Programmed cell death 2 (pdcd2), Danio rerio

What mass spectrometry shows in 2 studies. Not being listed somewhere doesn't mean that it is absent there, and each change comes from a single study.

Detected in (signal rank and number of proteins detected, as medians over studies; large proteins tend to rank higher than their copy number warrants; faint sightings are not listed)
sperm	no. 3100 of 4700 (1 study)

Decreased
day 14 (stationary phase) vs day 8 (exponential phase) [zebrafish PAC2 embryonic cell line cultured cells]: 2.5-fold (n=4)
day 28 (late stationary phase) vs day 4 (early exponential phase) [zebrafish PAC2 embryonic cell line cultured cells]: 4-fold (n=3)
day 18 (early stationary phase) vs day 7 (mid-exponential phase) [zebrafish PAC2 embryonic cell line cultured cells]: 2.4-fold (n=3)